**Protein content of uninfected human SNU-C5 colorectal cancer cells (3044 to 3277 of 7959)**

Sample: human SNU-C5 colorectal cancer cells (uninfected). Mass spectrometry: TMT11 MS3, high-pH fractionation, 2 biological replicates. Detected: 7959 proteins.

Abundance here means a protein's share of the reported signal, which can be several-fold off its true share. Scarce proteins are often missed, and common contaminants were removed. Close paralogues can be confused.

SCYL2: 73 ppm; RAB5A: 73 ppm; ERMP1: 73 ppm; PRSS1: 73 ppm; ELP2: 73 ppm; ARFGEF1: 73 ppm; AAK1: 73 ppm; PHF2: 73 ppm; VPS25: 73 ppm; KDSR: 73 ppm; SMARCD2: 73 ppm; MCAT: 73 ppm; CSTF2T: 73 ppm; TGFBI: 72 ppm; SLC35B2: 72 ppm; ZC3H13: 72 ppm; DHODH: 72 ppm; ABT1: 72 ppm; CRIP1: 72 ppm; MRPL50: 72 ppm; SLC4A2: 72 ppm; VSNL1: 72 ppm; TRMT112: 72 ppm; GRK2: 72 ppm; ATE1: 72 ppm; CYB5R1: 72 ppm; KMT2A: 72 ppm; PDCD6: 72 ppm; MGA: 72 ppm.
PATL1: 72 ppm; SRSF10: 72 ppm; MAPK13: 72 ppm; ACY1: 72 ppm; PTPN2: 72 ppm; NCAPH2: 72 ppm; FAM83B: 71 ppm; ZMYND8: 71 ppm; TRAPPC12: 71 ppm; TP53I3: 71 ppm; RNASEH2B: 71 ppm; AKAP8L: 71 ppm; IDH3G: 71 ppm; HACL1: 71 ppm; SEL1L: 71 ppm; PON2: 71 ppm; SENP3: 71 ppm; PEX14: 71 ppm; TMEM201: 71 ppm; THEM6: 71 ppm; DCXR: 71 ppm; ACBD5: 71 ppm; FGD4: 71 ppm; SMYD5: 71 ppm; PHLDA1: 71 ppm; ACTR10: 71 ppm; TNRC6B: 71 ppm; GLTP: 71 ppm; GTF2H3: 71 ppm.
PTPRK: 71 ppm; SLC7A1: 71 ppm; NCDN: 71 ppm; ADI1: 70 ppm; UBE2Q1: 70 ppm; NENF: 70 ppm; BUD23: 70 ppm; RPS6KA4: 70 ppm; HPF1: 70 ppm; NDUFA12: 70 ppm; RPS28: 70 ppm; SNX8: 70 ppm; HOOK3: 70 ppm; FBXO6: 70 ppm; VPS28: 70 ppm; HELZ2: 70 ppm; DNAJC11: 70 ppm; RAPH1: 70 ppm; MRPS16: 70 ppm; TM9SF1: 70 ppm; NDUFA5: 70 ppm; ATP2B1: 70 ppm; CFDP1: 70 ppm; MED18: 70 ppm; VAMP7: 70 ppm; TTK: 70 ppm; GTSE1: 70 ppm; TERF2IP: 70 ppm; TAP2: 69 ppm.
NAB2: 69 ppm; DGKA: 69 ppm; STX5: 69 ppm; C17orf75: 69 ppm; GRIPAP1: 69 ppm; PARG: 69 ppm; SLC35A4: 69 ppm; INPPL1: 69 ppm; FN3K: 69 ppm; KPNA1: 69 ppm; BLVRB: 69 ppm; GM2A: 69 ppm; EP300: 69 ppm; PTPRF: 69 ppm; PHLDB2: 69 ppm; LRRC1: 69 ppm; RSRC2: 69 ppm; PPHLN1: 69 ppm; RHOT2: 69 ppm; MAK16: 69 ppm; HSF1: 69 ppm; POLE3: 69 ppm; HLCS: 69 ppm; RBPJ: 69 ppm; TAP1: 69 ppm; TNIP1: 69 ppm; ARL2: 68 ppm; SLC1A4: 68 ppm; MED17: 68 ppm.
AFF4: 68 ppm; CHCHD2: 68 ppm; GIT1: 68 ppm; MCRIP1: 68 ppm; GID8: 68 ppm; TRIM56: 68 ppm; PGRMC1: 68 ppm; SF3B4: 68 ppm; TMT1B: 68 ppm; POLA2: 68 ppm; SEC61A1: 68 ppm; TMEM230: 68 ppm; GCDH: 68 ppm; UBE2D3: 68 ppm; CCDC25: 68 ppm; GSTT2B: 68 ppm; BCR: 68 ppm; SUZ12: 68 ppm; IFIH1: 68 ppm; CDK9: 68 ppm; CKS2: 68 ppm; MSH3: 68 ppm; SNX4: 68 ppm; BCL2L1: 68 ppm; COG5: 68 ppm; CASP3: 68 ppm; PPP1CB: 68 ppm; MMS22L: 68 ppm; MEPCE: 68 ppm.
KAT7: 68 ppm; SFXN3: 68 ppm; AGK: 68 ppm; SEPHS1: 67 ppm; EXOSC2: 67 ppm; ZC3H7A: 67 ppm; GMPPB: 67 ppm; EXD2: 67 ppm; UBE4B: 67 ppm; COA3: 67 ppm; UFSP2: 67 ppm; IVNS1ABP: 67 ppm; SSR3: 67 ppm; CMIP: 67 ppm; TNS3: 67 ppm; KIF1C: 67 ppm; TIMM13: 67 ppm; DNAJC21: 67 ppm; CDCA3: 67 ppm; ARHGEF12: 67 ppm; PTPN23: 67 ppm; FKBP11: 67 ppm; CNOT2: 67 ppm; ZNRD2: 67 ppm; TRA2B: 67 ppm; SLC33A1: 67 ppm; DDA1: 67 ppm; GINS3: 67 ppm; CHD1L: 67 ppm.
SSU72: 67 ppm; CLMN: 67 ppm; POMP: 66 ppm; DCTD: 66 ppm; ANTXR2: 66 ppm; RPS27A: 66 ppm; ENPP4: 66 ppm; CDC42BPA: 66 ppm; RALGAPB: 66 ppm; VPS18: 66 ppm; CRAT: 66 ppm; OTULIN: 66 ppm; HAUS2: 66 ppm; ABHD11: 66 ppm; CERS2: 66 ppm; RIPK2: 66 ppm; MEAK7: 66 ppm; MECR: 66 ppm; ZC3HC1: 66 ppm; RAB8A: 66 ppm; AP3S1: 66 ppm; EPHB2: 66 ppm; GALM: 66 ppm; SLC25A11: 66 ppm; XPC: 66 ppm; ARL6IP5: 66 ppm; PPIL2: 66 ppm; NUDT15: 66 ppm; EIF2AK4: 66 ppm.
MIER1: 66 ppm; WIPI2: 66 ppm; CTBP2: 66 ppm; POLD3: 66 ppm; NUP35: 66 ppm; NT5C: 66 ppm; LLGL1: 66 ppm; CCDC137: 66 ppm; IREB2: 66 ppm; DCUN1D5: 65 ppm; CIT: 65 ppm; POLR2D: 65 ppm; LSM3: 65 ppm; HGH1: 65 ppm; DNAJB4: 65 ppm; TIMM21: 65 ppm; RABGAP1L: 65 ppm; DDHD2: 65 ppm; MYCBP: 65 ppm; TP53BP2: 65 ppm; PAK4: 65 ppm; TBC1D22A: 65 ppm; MPHOSPH6: 65 ppm; METTL3: 65 ppm; GNAI3: 65 ppm; NCOR1: 65 ppm; ACAA1: 65 ppm; TIMM23: 65 ppm; BCAP29: 65 ppm.
SCO2: 65 ppm; EHD2: 65 ppm.